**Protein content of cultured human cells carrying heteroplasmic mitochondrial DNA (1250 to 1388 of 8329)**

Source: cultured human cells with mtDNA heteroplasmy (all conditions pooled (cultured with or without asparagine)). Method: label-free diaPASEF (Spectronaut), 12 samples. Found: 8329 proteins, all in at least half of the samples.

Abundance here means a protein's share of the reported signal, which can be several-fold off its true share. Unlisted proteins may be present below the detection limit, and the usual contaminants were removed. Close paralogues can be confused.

symbol,protein name,amount (ppm)
LOX,Protein-lysine 6-oxidase,160
TMEM245,Transmembrane protein 245,160
RBM3,RNA-binding protein 3,160
SURF4,Surfeit locus protein 4,160
KPNA2,Importin subunit alpha-1,160
SMARCC1,SWI/SNF complex subunit SMARCC1,160
CARS1,"Cysteine--tRNA ligase, cytoplasmic",160
NSFL1C,NSFL1 cofactor p47,160
EIF1AX,"Eukaryotic translation initiation factor 1A, X-chromosomal",160
SLTM,SAFB-like transcription modulator,160
DDAH1,"N(G),N(G)-dimethylarginine dimethylaminohydrolase 1",150
PDS5B,Sister chromatid cohesion protein PDS5 homolog B,150
EPHB1,Ephrin type-B receptor 1,150
TGFB2,Transforming growth factor beta-2 proprotein,150
ACOX1,Peroxisomal acyl-coenzyme A oxidase 1,150
H0YHG0,DnaJ homolog subfamily C member 14,150
SIK1,Serine/threonine-protein kinase SIK1,150
B3KX20,"cDNA FLJ44510 fis, clone UTERU3001652, highly similar to Leiomodin-1",150
PON2,Paraoxonase,150
D7RF68,AGTRAP-BRAF fusion protein,150
RETSAT,"All-trans-retinol 13,14-reductase",150
ETFB,Electron transfer flavoprotein subunit beta,150
MRTO4,mRNA turnover protein 4 homolog,150
MRPL4,Large ribosomal subunit protein uL4m,150
EXOSC9,Exosome complex component RRP45,150
B4DW90,"cDNA FLJ58737, highly similar to Splicing factor 3A subunit 3",150
AHSA1,Activator of 90 kDa heat shock protein ATPase homolog 1,150
PLOD1,"Procollagen-lysine,2-oxoglutarate 5-dioxygenase 1",150
TNKS1BP1,182 kDa tankyrase-1-binding protein,150
DYNC1LI2,Cytoplasmic dynein 1 light intermediate chain 2,150
ERAP2,Endoplasmic reticulum aminopeptidase 2,150
CSNK2A2,Casein kinase II subunit alpha',150
SERPINB6,Serpin B6,150
CAP2,Adenylyl cyclase-associated protein 2,150
PSME2,Proteasome activator complex subunit 2,150
NPM3,Nucleoplasmin-3,150
OXCT1,"Succinyl-CoA:3-ketoacid coenzyme A transferase 1, mitochondrial",150
MPP2,MAGUK p55 scaffold protein 2,150
RAB18,Ras-related protein Rab-18,150
EIF3G,Eukaryotic translation initiation factor 3 subunit G,150
PPP1R9B,Neurabin-2,150
P3H3,Prolyl 3-hydroxylase 3,150
EXOSC4,Exosome complex component RRP41,150
PEA15,Astrocytic phosphoprotein PEA-15,150
CPOX,"Oxygen-dependent coproporphyrinogen-III oxidase, mitochondrial",150
PRRC2C,Protein PRRC2C,150
HSP90AB2P,Putative heat shock protein HSP 90-beta 2,150
BCL2L2,Bcl-2-like protein 2,150
LIMCH1,LIM and calponin homology domains-containing protein 1,150
PRCP,Lysosomal Pro-X carboxypeptidase,150
LARP1,La-related protein 1,150
ANP32B,Acidic leucine-rich nuclear phosphoprotein 32 family member B,150
UBA2,SUMO-activating enzyme subunit 2,150
STAU1,Double-stranded RNA-binding protein Staufen homolog 1,150
BCAS2,Pre-mRNA-splicing factor SPF27,150
TGOLN2,Trans-Golgi network integral membrane protein 2,150
XPOT,Exportin-T,150
ETF1,Eukaryotic peptide chain release factor subunit 1,150
METAP2,Methionine aminopeptidase 2,150
HSPG2,Basement membrane-specific heparan sulfate proteoglycan core protein,150
CPNE1,Copine-1,150
NOL9,Polynucleotide 5'-hydroxyl-kinase NOL9,150
ALKBH5,RNA demethylase ALKBH5,150
ECHDC1,Ethylmalonyl-CoA decarboxylase,150
MRPL23,Large ribosomal subunit protein uL23m,150
HINT2,Adenosine 5'-monophosphoramidase HINT2,150
PCNA,Proliferating cell nuclear antigen,150
WARS1,"Tryptophan--tRNA ligase, cytoplasmic",150
FARP1,"FERM, ARHGEF and pleckstrin domain-containing protein 1",150
RBM17,Splicing factor 45,150
TIAL1,Nucleolysin TIAR,150
AP3D1,AP-3 complex subunit delta-1,150
MPRIP,Myosin phosphatase Rho interacting protein,150
ATG3,Ubiquitin-like-conjugating enzyme ATG3,150
PSAT1,Phosphoserine aminotransferase,150
V9H1D9,Alpha globin,150
VKORC1L1,vitamin-K-epoxide reductase (warfarin-sensitive),150
GLRX3,Glutaredoxin-3,150
SRSF2,Serine/arginine-rich splicing factor 2,150
HMGCL,"Hydroxymethylglutaryl-CoA lyase, mitochondrial",140
EMC2,ER membrane protein complex subunit 2,140
MRPL46,Large ribosomal subunit protein mL46,140
PRKCA,Protein kinase C alpha type,140
RPRD1B,Regulation of nuclear pre-mRNA domain-containing protein 1B,140
AFAP1,Actin filament-associated protein 1,140
CDH11,"Cadherin 11, type 2, OB-cadherin (Osteoblast)",140
AFG3L2,Mitochondrial inner membrane m-AAA protease component AFG3L2,140
MYO1B,Unconventional myosin-Ib,140
NUDC,Nuclear migration protein nudC,140
NOTCH2,Neurogenic locus notch homolog protein 2,140
TEX10,Testis-expressed protein 10,140
RMDN3,Regulator of microtubule dynamics protein 3,140
ESD,S-formylglutathione hydrolase,140
ZW10,Centromere/kinetochore protein zw10 homolog,140
DAD1,Dolichyl-diphosphooligosaccharide--protein glycosyltransferase subunit DAD1,140
PI4KA,Phosphatidylinositol 4-kinase alpha,140
SRSF6,Serine/arginine-rich splicing factor 6,140
MAT2A,S-adenosylmethionine synthase isoform type-2,140
PTRH2,"Peptidyl-tRNA hydrolase 2, mitochondrial",140
MICOS10,MICOS complex subunit MIC10,140
EHHADH,Peroxisomal bifunctional enzyme,140
YLPM1,YLP motif-containing protein 1,140
PSMB2,Proteasome subunit beta type-2,140
CGNL1,Cingulin-like protein 1,140
FKBP3,Peptidyl-prolyl cis-trans isomerase FKBP3,140
LSM12,Protein LSM12,140
I1SRC5,UBE2L3/KRAS fusion protein,140
S100A16,Protein S100-A16,140
A2RUA4,Histone H2A,140
GM2A,Ganglioside GM2 activator,140
HSPA13,Heat shock 70 kDa protein 13,140
SUGT1,Protein SGT1 homolog,140
RPL34,Large ribosomal subunit protein eL34,140
SMC1A,Structural maintenance of chromosomes protein 1A,140
DR1,Protein Dr1,140
COPS3,COP9 signalosome complex subunit 3,140
ASNS,Asparagine synthetase [glutamine-hydrolyzing],140
CD151,CD151 antigen,140
GLO1,Lactoylglutathione lyase,140
ATP5PF,"ATP synthase peripheral stalk subunit F6, mitochondrial",140
CDS2,Phosphatidate cytidylyltransferase 2,140
NCBP1,Nuclear cap-binding protein subunit 1,140
EIF3H,Eukaryotic translation initiation factor 3 subunit H,140
RFC5,Replication factor C subunit 5,140
EPB41L1,Erythrocyte membrane protein band 4.1 like 1,140
POLR2B,DNA-directed RNA polymerase II subunit RPB2,140
MRC2,C-type mannose receptor 2,140
ARL6IP1,ADP-ribosylation factor-like protein 6-interacting protein 1,140
AIMP1,Aminoacyl tRNA synthase complex-interacting multifunctional protein 1,140
GIGYF2,GRB10-interacting GYF protein 2,140
DPYSL2,Dihydropyrimidinase like 2,140
RAP2B,Ras-related protein Rap-2b,140
DCTN1,Dynactin subunit 1,140
NIPSNAP3A,Protein NipSnap homolog 3A,140
GOLGA2,Golgin subfamily A member 2,140
MRPS22,Small ribosomal subunit protein mS22,140
NEDD4,E3 ubiquitin-protein ligase NEDD4,140
MSH6,DNA mismatch repair protein Msh6,140
BAG3,BAG family molecular chaperone regulator 3,140